AMP deaminase (AMPdeam), Drosophila melanogaster

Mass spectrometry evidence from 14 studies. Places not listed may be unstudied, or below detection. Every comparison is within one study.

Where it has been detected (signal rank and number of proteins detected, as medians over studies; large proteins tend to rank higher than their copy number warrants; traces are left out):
- S2 cells (Drosophila melanogaster with Cricket paralysis virus)	rank 230 of 1400 (1 study)
- S2 cells	rank 240 of 1400 (1 study)
- prepupa	rank 660 of 6900 (1 study)
- testis	rank 660 of 5700 (1 study)
- midgut	rank 430 of 1400 (3 studies, 360 to 760)
- whole body	rank 810 of 4300 (2 studies, 760 to 870)
- larva	rank 920 of 5100 (2 studies, 490 to 1400)
- head	rank 1100 of 5300 (3 studies, 810 to 1300)
- flight muscle	rank 880 of 2200 (1 study)

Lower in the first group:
- POLγ exonuclease-deficient mtDNA mutator vs tamas wild-type control [fat body of third instar Drosophila melanogaster larvae]: 1.8-fold (n=4)

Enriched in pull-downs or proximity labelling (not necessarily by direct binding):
- Sickie co-immunoprecipitation vs mCherry control [co-immunoprecipitates from Drosophila melanogaster tissue]: quantified only in Sickie pull-down (n=3)

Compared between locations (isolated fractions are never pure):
- jump muscle vs flight muscle [Drosophila melanogaster]: 3-fold lower (n=2)